NCU08954 YCII-related domain-containing protein in Neurospora crassa

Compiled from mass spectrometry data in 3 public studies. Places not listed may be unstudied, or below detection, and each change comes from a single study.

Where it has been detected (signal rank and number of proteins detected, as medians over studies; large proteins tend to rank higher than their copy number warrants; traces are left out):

  mycelium — rank 860 of 3600 (1 study)
  cultured cells — rank 1000 of 3200 (2 studies, 970 to 1000)
  conidia — rank 1300 of 3600 (1 study)